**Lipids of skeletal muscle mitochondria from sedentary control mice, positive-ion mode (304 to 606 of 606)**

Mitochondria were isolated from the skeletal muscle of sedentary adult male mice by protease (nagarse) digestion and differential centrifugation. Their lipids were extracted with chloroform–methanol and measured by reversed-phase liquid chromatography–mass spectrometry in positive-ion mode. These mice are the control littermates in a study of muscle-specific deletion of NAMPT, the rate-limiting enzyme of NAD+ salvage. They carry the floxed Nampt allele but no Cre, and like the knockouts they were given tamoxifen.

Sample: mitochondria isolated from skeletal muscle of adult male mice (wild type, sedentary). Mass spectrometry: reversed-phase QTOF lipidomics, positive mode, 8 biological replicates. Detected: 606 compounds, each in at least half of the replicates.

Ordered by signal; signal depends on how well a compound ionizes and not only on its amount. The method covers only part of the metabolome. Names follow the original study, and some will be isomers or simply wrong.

PC 19:2_18:4; PC 36:7; TG 18:1_18:1_21:1; HexCer 18:1;O2/25:0;O; PC O-36:2; PI 38:4; PC 42:8; TG 16:1_16:1_18:3; PE 9:0_28:6; TG O-18:1_16:0_16:1; DG 16:0_22:4; PC 14:0_15:0; PI 36:2; PE 18:0_18:0; SHexCer 22:0;O2/20:1; PC 9:0_24:3; PC 16:0_19:0; PS 20:4_22:6; PC 38:0; PC 15:1_24:5; PI 34:2; PE 40:1; TG 18:1_18:1_21:0; TG 18:1_18:2_24:1; SM 32:1;O2; PS 38:1; DG 18:1_20:3; PC 19:0_18:5; PC 17:2_20:5; PE O-17:1_18:1.
PC 42:5; HexCer 18:2;O2/24:0;O; PC 40:2; PC 15:0_26:5; PC 34:5; TG O-16:0_16:0_16:0; PE O-20:1_18:2; PE O-20:1_22:5; PC 17:0_26:1; Cer 18:1;O2/20:0; LPE 16:0; HexCer 18:1;O2/26:0; PC 16:4_22:5; TG 16:0_16:1_18:1; PE O-20:1_16:0; PE O-19:1_22:6; LPC 17:0; PE O-18:2_20:1; TG 18:1_18:1_18:2; TG 18:1_18:1_24:0; PE 23:0_18:5; LPC 22:0; PC 13:1_24:2; PE 21:1_18:5; PC 17:1_22:2; Cer 18:1;O2/21:0; PE 18:5_28:5; TG 8:0_16:1_18:2; PG 18:1_18:2; SM 36:2;O2.
HexCer 18:1;O2/24:0;O; PI 40:4; DG 16:0_22:5; TG O-18:0_16:0_16:0; TG 16:1_18:2_22:6; TG 18:2_18:2_22:6; PC 22:2_22:2; PC 15:1_16:1; CAR 16:0; PS 42:2; PS 38:4; DG 19:0_20:4; PC 42:7; TG 15:1_16:1_18:2; PC 15:1_24:4; PC 42:4; Cer 17:1;O2/24:1; DG 18:1_20:2; PC 44:2; TG 17:0_17:0_17:1; PI 36:3; PC O-22:5; PC O-32:2; SM 20:1;O2/24:0; DG 18:1_20:1; PC 24:0_18:5; PG 18:2/18:2; PC 16:3_24:6; PS 21:1_18:5; PC O-36:0.
BMP 18:2_22:6; PC O-38:4; PC 18:5_26:6; PC 20:3_20:3; TG 18:1_18:1_24:5; PE O-17:1_22:4; TG O-22:1_16:0_16:0; LPC 20:3; PC O-40:9; PE 32:0; PE 42:4; TG O-20:1_16:0_20:1; TG 18:1_18:1_21:2; PC O-40:4; HexCer 18:1;O2/26:1; TG O-20:1_16:0_18:1; TG O-16:0_20:1_22:1; HexCer 18:0;O2/20:0; PE O-16:1_18:2; PC 26:0_13:1; LPC 24:0; PC 9:0_28:7; PC 18:2_18:2; PC 42:3; TG 14:1_14:1_16:1; TG O-18:1_14:0_16:0; SM 19:1;O2/21:0; PI 37:4; TG 18:1_20:1_22:4; PE O-18:2_14:0.
PC 15:0_20:5; PE O-17:2_24:6; PE 13:0_22:1; PS 42:6; SM 40:1;O2; PC O-40:7; LPE O-18:1; LPC O-16:1; PE 44:4; SM 40:0;O3; PC O-40:5; PS 23:0_18:1; Cer 18:1;O2/24:0;O; PS 22:6_22:6; CAR 18:0; Cer 18:0;O2/18:0; PC O-30:1; HexCer 40:2;O3; LPE 18:1; TG O-18:1_18:1_18:1; PE 40:2; HBMP 16:0_16:0_18:1; PC 16:2_19:2; PC O-37:4; PC 20:0_19:2; PE O-20:1_22:4; PG 16:0_18:1; TG 16:1_16:1_22:6; Cer 18:2;O2/18:0; DG 18:1_22:5.
PE O-16:2_22:4; TG 16:0_16:0_16:1; CAR 18:1; DG 14:0_16:0; PS 22:5_22:6; PC 20:5_20:5; PI 40:6; SM 42:0;O3; PC 30:3; PE O-17:1_22:6; PG 34:3; TG O-16:0_18:1_22:6; PE 32:2; Cer 18:1;O2/25:0; HexCer 18:1;O2/21:0;O; PE O-17:1_22:5; HexCer 18:1;O2/24:1; TG O-20:0_16:0_16:0; PG 16:0_16:1; PI 34:0; Cer 18:1;O2/24:1; PG 18:1_18:3; LPC O-16:0; TG 18:1_20:1_21:1; PC O-20:4; TG 18:1_18:2_24:6; LPE O-16:1; PE 44:8; PC 44:1; PC O-39:6.
PG 18:2_20:4; PC O-37:3; PC 34:6; TG 16:0_22:5_22:5; TG 14:0_16:1_18:3; PI 40:5; PC 16:0_18:1; TG O-22:0_16:0_18:1; PE O-21:1_18:5; LPE 20:4; PC 21:2_21:2; LPE O-18:2; TG 16:1_16:1_20:5; DG 18:0_18:0; TG 18:2_18:3_20:0; DG O-16:1_22:6; SM 44:3;O2; PE 9:0_34:5; DG 17:0_18:1; HBMP 18:2_22:2_12:0; Squalene; PE O-18:1_22:1; PC 21:0_20:2; LPC 14:0; Cer 18:0;O2/24:1; Cer 18:1;O2/22:1; PE O-14:1_22:6; DG 17:0_20:4; PS 38:6; LPC 22:4.
TG 16:1_18:1_18:2; LPC 24:1; DG 18:1_22:6; PC 22:3_22:3; Cer 20:1;O2/18:2; PC O-38:0; PE O-17:1_16:0; PC 28:1; TG 16:0_22:5_22:6; LPC O-18:0; DG 18:0_20:1; PI 40:8; TG 18:1_18:4_21:0; TG 14:1_16:1_18:3; LPC 18:3; TG O-18:0_20:1_22:1; Galactosylceramide; PC 10:0_26:1; DG 16:0_17:1; PI 40:7; PC 19:2_24:6; PC 44:5; TG 16:0_16:1_17:0; TG O-22:1_16:0_18:2; PE 34:4; PC 14:0_28:7; LPC 22:1; PI 39:4; PE 22:0_19:1; DG 16:1_18:2.
PC O-40:6; TG 14:1_14:1_18:2; PC 12:0_26:6; TG 9:0_14:1_18:1; TG 18:1_18:1_26:1; TG 14:1_18:2_18:3; PC 13:0_16:1; PC 17:1_16:3; HBMP 16:1_18:1_16:0; HexCer 18:1;O2/21:0; PE 40:8; PE O-17:0_22:1; PS 38:7; PC 30:0; PE O-19:1_18:2; TG 8:0_16:2_18:2; DG 17:1_18:1; PC O-42:6; PE O-18:1_20:3; TG 18:2_18:3_20:4; PC 14:0_24:6; PE O-18:2_17:1; PC 10:0_36:6; PC 23:0_16:3; PC 11:0_24:6; PC 15:0_16:3; PC 22:1_24:6; PE 38:7; TG 14:0_16:0_16:1; DG 16:0_17:0.
LPC 17:1; PC 9:0_30:8; PE O-19:1_22:4; PGPC; POVPC; LPE 22:5; TG 14:1_16:1_20:4; PAz-PC; LPC 20:2; Coenzyme Q6; PE 38:6; SM 40:1;O3; SM 44:2;O2; CAR 18:2; PC 17:1_17:1; TG 18:2_20:4_22:5; LPE 19:0; TG 16:0_22:6_22:6; SM 44:1;O2; PC 18:0_16:1; TG 14:0_16:1_22:6; TG 18:1_22:1_22:4; PE 36:6; PC 10:0_28:6; TG 14:0_16:1_18:2; PC 24:2_20:4; PS 20:5_22:6; AHexCer O-18:1_18:1;O2/22:0;O; TG 9:0_18:1_18:2; PE 36:7.
CAR 16:1; PE 20:3_20:3; LPE 22:4.